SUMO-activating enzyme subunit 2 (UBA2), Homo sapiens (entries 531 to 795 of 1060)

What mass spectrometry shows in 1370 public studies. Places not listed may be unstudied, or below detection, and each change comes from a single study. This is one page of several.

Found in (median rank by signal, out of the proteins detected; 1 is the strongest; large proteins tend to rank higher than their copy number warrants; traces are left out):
- endothelial colony forming cells | no. 1500 of 8300 (1 study)
- SW48 cells | no. 960 of 3400 (1 study)
- KYSE-270 cells | no. 1500 of 8300 (1 study)
- cardiac microtissue | no. 960 of 3300 (1 study)
- SK-OV-3 cells | no. 1100 of 4400 (4 studies, 580 to 1700)
- ABC-1 cells | no. 960 of 3300 (1 study)
- HaCaT cells | no. 1300 of 5800 (5 studies, 460 to 1500)
- RCC4 cells | no. 1300 of 6300 (1 study)
- MDA-MB-415 cells | no. 1100 of 4000 (1 study)
- organotypic epidermis | no. 1400 of 6700 (1 study)
- pancreatic tumor | no. 1500 of 7600 (3 studies, 1200 to 1500)
- hippocampal graft (Homo sapiens with Mus musculus) | no. 1500 of 7600 (1 study)
- iPSC-derived astrocytes | no. 1400 of 6800 (4 studies, 1100 to 1600)
- SUIT-2.028 cells | no. 700 of 1700 (1 study)
- NCI-H23 cells | no. 1200 of 5400 (2 studies, 850 to 1600)
- iPSC-derived microglia | no. 1400 of 6500 (3 studies, 900 to 1700)
- ES-2 cells | no. 1200 of 4800 (1 study)
- bone marrow | no. 1100 of 3800 (2 studies, 1000 to 1100)
- WI-38 cells | no. 860 of 2500 (1 study)
- epithelial cells | no. 920 of 2900 (1 study)
- internal thoracic artery endothelial cells | no. 940 of 3000 (1 study)
- glomeruli | no. 1100 of 3800 (2 studies, 1000 to 1100)
- T47D cells | no. 1100 of 4300 (8 studies, middle half 960 to 1200)
- bone marrow stromal stem cells | no. 1100 of 3700 (1 study)
- limbal epithelial stem cells | no. 1100 of 4100 (1 study)
- HPDE cells | no. 880 of 2500 (1 study)
- SKOV3-IP1 cells | no. 1400 of 6300 (1 study)
- hepatic progenitor cells | no. 1000 of 3400 (1 study)
- UMRC-2 cells | no. 870 of 2400 (1 study)
- colon organoids | no. 1000 of 3300 (3 studies, 780 to 1300)
- LN-18 cells | no. 840 of 2300 (1 study)
- metastatic pancreatic ductal adenocarcinoma tumor | no. 1500 of 7000 (1 study)
- BeWo b30 cells | no. 1100 of 4000 (1 study)
- 3D bone model | no. 1000 of 3300 (1 study)
- PL45 cells | no. 900 of 2500 (1 study)
- SeAx cells | no. 1100 of 3500 (1 study)
- microglia | no. 1500 of 7200 (1 study)
- osteoblasts | no. 1500 of 7100 (1 study)
- anterior lens capsule | no. 1300 of 5500 (1 study)
- HCT-15 cells | no. 1400 of 5900 (2 studies, 840 to 2000)
- CaOV3 cells | no. 1300 of 5000 (1 study)
- EGI-1 cells | no. 1400 of 5800 (1 study)
- mature monocyte-derived dendritic cells (Homo sapiens with human herpesvirus 1) | no. 1100 of 3800 (1 study)
- BPH1 cells | no. 720 of 1600 (1 study)
- NUGC cells | no. 870 of 2200 (1 study)
- olfactory neuroepithelial cells | no. 990 of 2900 (1 study)
- thyroid gland | no. 1200 of 4000 (3 studies, 830 to 1500)
- HSMM-C3 cells | no. 1200 of 4100 (1 study)
- KM12SM cells | no. 1500 of 6700 (1 study)
- DLD-1 cells | no. 1200 of 4200 (8 studies, middle half 910 to 1200)
- kidney tubulointerstitium | no. 1500 of 6800 (1 study)
- C-33 A cells | no. 690 of 1400 (1 study)
- vertebra | no. 1400 of 5700 (1 study)
- HFF-1 cells | no. 1300 of 4700 (4 studies, 970 to 1500)
- LNCaP cells | no. 1300 of 5000 (8 studies, middle half 1000 to 1500)
- colon | no. 1200 of 4400 (7 studies, 850 to 1900)
- colorectal tumor | no. 1200 of 4000 (5 studies, 980 to 1500)
- Capan-2 cells | no. 930 of 2400 (3 studies, 870 to 1100)
- ovary | no. 1100 of 3600 (2 studies, 1100 to 1200)
- lung tumor | no. 1300 of 4700 (5 studies, 520 to 1900)
- pancreatic islets | no. 1300 of 4700 (3 studies, 1200 to 1400)
- skeletal muscle organoids | no. 570 of 920 (1 study)
- articular chondrocytes | no. 1600 of 7200 (1 study)
- RKO cells | no. 1400 of 5200 (9 studies, middle half 1300 to 1700)
- LX-2 cells | no. 1600 of 7300 (2 studies, 1300 to 2000)
- MUTZ-3 cells | no. 1200 of 4200 (1 study)
- cerebellum | no. 1200 of 3700 (4 studies, 450 to 1500)
- pancreatic stroma | no. 860 of 2000 (1 study)
- lung | no. 1100 of 3100 (11 studies, middle half 840 to 1400)
- foreskin fibroblasts | no. 1100 of 3000 (3 studies, 970 to 1100)
- monocyte-derived mature dendritic cells (Homo sapiens with Human alphaherpesvirus 1) | no. 1200 of 3900 (1 study)
- lung microvascular endothelial cells | no. 1300 of 4600 (1 study)
- tumor-associated macrophages | no. 1300 of 4700 (2 studies, 1200 to 1500)
- prefrontal cortex | no. 1800 of 8500 (1 study)
- hepatocyte-like cells | no. 1100 of 3300 (1 study)
- pancreatic β-like cell spheroids | no. 940 of 2400 (1 study)
- SK-HEP-1 cells | no. 1200 of 3600 (1 study)
- BEAS-2B cells | no. 980 of 2500 (3 studies, 430 to 1200)
- HCC1937 cells | no. 1300 of 4100 (1 study)
- myoblasts | no. 1000 of 2700 (2 studies, 560 to 1500)
- monocytes | no. 1100 of 2900 (4 studies, 600 to 1200)
- C3A cells | no. 1200 of 3400 (1 study)
- entorhinal cortex | no. 1400 of 4800 (1 study)
- transplanted colon organoids | no. 1400 of 4700 (1 study)
- BT40 cells | no. 1400 of 4600 (1 study)
- glomerulus | no. 860 of 1800 (4 studies, 830 to 2400)
- monocyte-derived mature dendritic cells (Homo sapiens with Human alphaherpesvirus 2) | no. 1300 of 3900 (1 study)
- mature monocyte-derived dendritic cells | no. 1200 of 3800 (1 study)
- IGROV1 cells | no. 1500 of 5200 (1 study)
- glioblastoma tumor | no. 1100 of 3100 (1 study)
- honeycomb cyst airway | no. 1200 of 3500 (1 study)
- blastocyst | no. 1500 of 5800 (1 study)
- pleura | no. 1500 of 5500 (1 study)
- H441 cells | no. 1800 of 7600 (3 studies, 1600 to 1900)
- SUIT-2 cells | no. 980 of 2300 (2 studies, 940 to 1000)
- Tig120 fibroblasts | no. 1200 of 3500 (1 study)
- iPSC-derived cardiomyocytes | no. 1400 of 4600 (8 studies, middle half 1100 to 1700)
- iPSC-derived cardioids | no. 1400 of 4600 (1 study)
- intermediate monocytes | no. 1300 of 4100 (1 study)
- urinary bladder | no. 1400 of 4600 (1 study)
- CA1 region of hippocampus | no. 1500 of 5300 (1 study)
- skin | no. 1200 of 3400 (9 studies, middle half 1100 to 1800)
- dermal fibroblasts | no. 1500 of 5300 (10 studies, middle half 1400 to 1700)
- IMR-90 cells | no. 1800 of 7500 (1 study)
- SCC-25 cells | no. 1200 of 3300 (1 study)
- mature monocyte-derived dendritic cells (Homo sapiens with human herpesvirus 2) | no. 1300 of 3800 (1 study)
- Hs 766T cells | no. 1000 of 2400 (2 studies, 890 to 1200)
- brown adipocytes | no. 1200 of 3100 (1 study)
- induced hepatocytes | no. 1600 of 5900 (1 study)
- olfactory mucosa | no. 1200 of 3300 (1 study)
- ACH-3P cells | no. 1100 of 2600 (1 study)
- colon mucosa | no. 1300 of 3700 (4 studies, 1200 to 1400)
- monocyte-derived macrophages | no. 1400 of 4300 (9 studies, middle half 1300 to 1800)
- pancreatic tumor epithelium | no. 1200 of 3200 (1 study)
- trophectoderm stem cells | no. 1200 of 3000 (1 study)
- skin organoid epidermis | no. 1800 of 7100 (1 study)
- pelvis | no. 1600 of 5400 (1 study)
- intestine | no. 1100 of 2600 (1 study)
- HMC3 cells | no. 2000 of 8100 (2 studies, 1100 to 2800)
- tonsil | no. 1300 of 3600 (2 studies)
- cardiac fibroblasts | no. 1200 of 3200 (2 studies, 1000 to 1500)
- teratoma | no. 1300 of 3400 (1 study)
- HPAF-II cells | no. 1100 of 2700 (3 studies, 1000 to 1300)
- LS174T cells | no. 1500 of 4700 (2 studies, 1400 to 1700)
- hepatic stellate cells | no. 1800 of 6400 (1 study)
- keratinocytes | no. 1400 of 4100 (6 studies, 700 to 1700)
- granulosa cells | no. 1400 of 4000 (4 studies, 1000 to 2200)
- KM12L4a cells | no. 1700 of 5600 (1 study)
- stratum corneum | no. 1300 of 3500 (1 study)
- myocardium | no. 1700 of 6000 (1 study)
- ascending colon | no. 1100 of 2300 (1 study)
- cholangiocytes | no. 1900 of 7500 (1 study)
- spleen | no. 1300 of 3200 (1 study)
- cytotrophoblast progenitor cells | no. 1200 of 2900 (1 study)
- intrahepatic cholangiocarcinoma cell lines | no. 1200 of 2700 (1 study)
- monocytes (Homo sapiens with Zika virus) | no. 1200 of 2800 (1 study)
- iPSC-derived neural stem cells (Homo sapiens with Dengue virus) | no. 880 of 1500 (1 study)
- pancreatic ductal adenocarcinoma xenograft (Homo sapiens with Mus musculus) | no. 1200 of 2800 (1 study)
- MO3.13 cells | no. 990 of 1800 (4 studies, 590 to 1100)
- RH36 cells | no. 1500 of 4300 (1 study)
- monocyte-derived mature dendritic cells | no. 1400 of 3900 (1 study)
- skull | no. 1500 of 4200 (2 studies, 1400 to 1600)
- SF188 cells | no. 1200 of 2800 (1 study)
- placental villi | no. 1300 of 3200 (1 study)
- appendix | no. 1000 of 2000 (1 study)
- iPSC-derived neural stem cells | no. 900 of 1500 (1 study)
- kidney cortex | no. 1600 of 4600 (2 studies, 1300 to 1900)
- blood neutrophils | no. 1500 of 4000 (6 studies, 1300 to 2600)
- head and neck squamous cell carcinoma tumor | no. 2300 of 9200 (1 study)
- CFPAC-1 cells | no. 1100 of 2200 (2 studies, 920 to 1300)
- rectal cancer | no. 1500 of 4000 (1 study)
- BJ fibroblasts | no. 1200 of 2500 (1 study)
- KM12 cells | no. 1800 of 5500 (2 studies, 440 to 3100)
- BT12 cells | no. 1200 of 2400 (1 study)
- NCI-H292 cells | no. 1100 of 2000 (1 study)
- tumor interstitial fluid | no. 1100 of 2200 (1 study)
- adipose-derived stem cells | no. 1300 of 3100 (1 study)
- bronchial epithelial cells | no. 1600 of 4600 (2 studies, 1600 to 1700)
- dermis | no. 1200 of 2500 (2 studies, 910 to 1500)
- NCM460 cells | no. 890 of 1300 (1 study)
- primary hepatocytes | no. 1800 of 5400 (2 studies, 1700 to 1900)
- nasal secretions | no. 910 of 1400 (1 study)
- 786-O cells | no. 1100 of 1900 (2 studies, 620 to 1500)
- placental villi (Homo sapiens with Zika virus) | no. 1400 of 3200 (1 study)
- high-grade glioma | no. 1200 of 2300 (1 study)
- anus | no. 1200 of 2600 (1 study)
- fibroblastic foci | no. 1300 of 2700 (1 study)
- pheochromocytoma cells | no. 1500 of 3600 (1 study)
- vertebra bone marrow | no. 1800 of 5400 (1 study)
- intestinal organoid monolayers (Homo sapiens with microbial community) | no. 2000 of 6300 (1 study)
- lung airway cells | no. 970 of 1500 (1 study)
- HGEK-16 gingival keratinocytes (Homo sapiens with Aggregatibacter aphrophilus with Aggregatibacter actinomycetemcomitans) | no. 1400 of 3300 (1 study)
- exocrine pancreas | no. 1900 of 5800 (2 studies)
- bronchial epithelial cells (Homo sapiens with Severe acute respiratory syndrome coronavirus 2) | no. 1900 of 5400 (1 study)
- HGEK-16 gingival keratinocytes (Homo sapiens with Aggregatibacter actinomycetemcomitans) | no. 1500 of 3300 (1 study)
- air-liquid interface bronchial epithelial cultures (Homo sapiens with Rhinovirus C) | no. 1100 of 1900 (1 study)
- bronchial epithelial cells (Homo sapiens with Severe acute respiratory syndrome-related coronavirus) | no. 1900 of 5400 (1 study)
- pancreatic ductal adenocarcinoma cells | no. 960 of 1400 (1 study)
- meninges | no. 1400 of 3100 (1 study)
- prostate | no. 1300 of 2500 (3 studies, 890 to 1300)
- right atrium | no. 1800 of 5200 (2 studies, 1800 to 1900)
- mitral valve | no. 1400 of 3000 (1 study)
- Huh7 cells (Homo sapiens with Zika virus) | no. 1100 of 1800 (1 study)
- triple-negative breast cancer cells | no. 1200 of 2300 (1 study)
- gingival fibroblasts (Homo sapiens with Human alphaherpesvirus 1) | no. 1800 of 5200 (1 study)
- brain | no. 1800 of 5100 (3 studies, 1300 to 2800)
- mature scar | no. 970 of 1400 (1 study)
- SW1710 cells | no. 1300 of 2500 (1 study)
- pancreas | no. 1600 of 3600 (6 studies, 1300 to 3000)
- HK-2 cells | no. 1800 of 4600 (2 studies, 690 to 2900)
- HGEK-16 gingival keratinocytes (Homo sapiens with Aggregatibacter aphrophilus) | no. 1500 of 3300 (1 study)
- iPSC-derived macrophages | no. 1800 of 4500 (4 studies, 1100 to 3800)
- left atrium | no. 1900 of 5300 (1 study)
- thoracic aorta | no. 2200 of 6800 (1 study)
- perirhinal cortex | no. 1900 of 4900 (1 study)
- lung alveoli | no. 1100 of 1700 (1 study)
- neutrophils | no. 1500 of 3100 (4 studies, 1100 to 1500)
- 1411H cells | no. 1200 of 2100 (1 study)
- melanoma tumor | no. 1400 of 2700 (1 study)
- white matter | no. 1900 of 5200 (2 studies, 1700 to 2200)
- myoblasts (Homo sapiens with Zika virus) | no. 1500 of 3300 (1 study)
- cerebral cortex | no. 2000 of 5500 (4 studies, 1800 to 2400)
- HGEK-16 gingival keratinocytes | no. 1500 of 3100 (1 study)
- adrenal gland | no. 2200 of 6300 (3 studies, 1600 to 3600)
- monocyte-derived dendritic cells | no. 1200 of 2100 (1 study)
- infrarenal aorta | no. 1300 of 2300 (1 study)
- hippocampus | no. 1800 of 4200 (3 studies, 1200 to 2800)
- pelvis bone marrow | no. 2000 of 5500 (1 study)
- 2-cell embryo | no. 2200 of 6100 (1 study)
- HFF-1 cells (Homo sapiens with Monkeypox virus) | no. 1500 of 3000 (1 study)
- epidermis of skin equivalent | no. 1700 of 3700 (1 study)
- heart left ventricle | no. 2300 of 6800 (2 studies, 1600 to 3000)
- skeletal muscle myotubes | no. 1600 of 3400 (2 studies, 1200 to 2100)
- jejunal mucosa | no. 2300 of 6400 (1 study)
- valve interstitial cells | no. 2500 of 7600 (1 study)
- frontal cortex | no. 2000 of 5100 (2 studies, 1600 to 2500)
- liver | no. 2000 of 4800 (14 studies, middle half 1900 to 2600)
- colon submucosa/wall | no. 1600 of 3000 (1 study)
- small airway | no. 1500 of 2600 (1 study)
- aortic valve | no. 1800 of 3800 (1 study)
- coronary artery smooth muscle cells | no. 1800 of 3800 (1 study)
- iris | no. 1500 of 2800 (1 study)
- Huh7 cells (Homo sapiens with Dengue virus) | no. 1200 of 1800 (1 study)
- exocrine pancreas parenchyma | no. 1400 of 2500 (1 study)
- liver spheroids | no. 2300 of 5900 (1 study)
- visceral adipose tissue | no. 1500 of 2500 (1 study)
- femoral artery | no. 1800 of 3600 (1 study)
- HepaRG cells | no. 1400 of 2200 (2 studies)
- jejunal enterocytes | no. 2400 of 6200 (1 study)
- olfactory bulb | no. 1700 of 3000 (2 studies, 1100 to 2200)
- meningioma | no. 1400 of 2100 (1 study)
- gingival crevicular fluid (Homo sapiens with microbial community) | no. 1500 of 2500 (1 study)
- HCA2 fibroblasts | no. 1400 of 2000 (1 study)
- glioblastoma primary cells | no. 1700 of 3200 (1 study)
- adrenal medulla | no. 1500 of 2400 (1 study)
- VM-Cub-1 cells | no. 1500 of 2400 (1 study)
- TIG-3 cells | no. 2500 of 6700 (1 study)
- macrophages | no. 1900 of 3600 (2 studies, 1700 to 2100)
- epithelium overlying fibroblastic foci | no. 1600 of 2500 (1 study)
- alveolar type 2 epithelial cells | no. 1600 of 2600 (1 study)
- H1975 cells | no. 1700 of 3000 (1 study)
- skull bone marrow | no. 2100 of 4300 (1 study)
- kidney | no. 1900 of 3600 (6 studies, 1200 to 2400)
- soleus muscle | no. 1900 of 3600 (1 study)
- germinal vesicle oocytes | no. 2500 of 6000 (1 study)
- colon goblet cells | no. 2700 of 6800 (1 study)
- carotid atherosclerotic plaque | no. 2200 of 4400 (1 study)
- bronchoalveolar lavage fluid | no. 2300 of 4600 (1 study)
- left ventricle | no. 2500 of 5600 (4 studies, 1900 to 3600)
- temporal cortex | no. 2400 of 4800 (2 studies, 2000 to 2800)
- skeletal muscle | no. 2200 of 4200 (5 studies, 380 to 2800)
- ileum | no. 2100 of 3500 (1 study)
- proximal tubular epithelial cells | no. 2900 of 6400 (1 study)
- occipital cortex | no. 2300 of 3800 (1 study)
- CuFi-5 cells | no. 2300 of 3700 (1 study)
- hepatocyte spheroids | no. 2200 of 3200 (1 study)
- kidney tubules | no. 2800 of 5000 (1 study)
- interventricular septum | no. 3000 of 5400 (1 study)
- hepatocytes | no. 2700 of 4500 (5 studies, 1700 to 3300)
- adipocytes | no. 2500 of 3700 (2 studies, 1900 to 3000)
- OV231 cells | no. 3500 of 7200 (1 study)
- PEO1 cells | no. 3700 of 6300 (1 study)
- cultured adipocytes | no. 3700 of 6000 (1 study)
- N/TERT-1 keratinocytes | no. 4300 of 6900 (1 study)

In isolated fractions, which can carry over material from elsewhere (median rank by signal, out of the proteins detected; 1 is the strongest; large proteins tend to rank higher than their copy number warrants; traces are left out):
- HEK293 cells, cytosol | no. 140 of 3500 (1 study)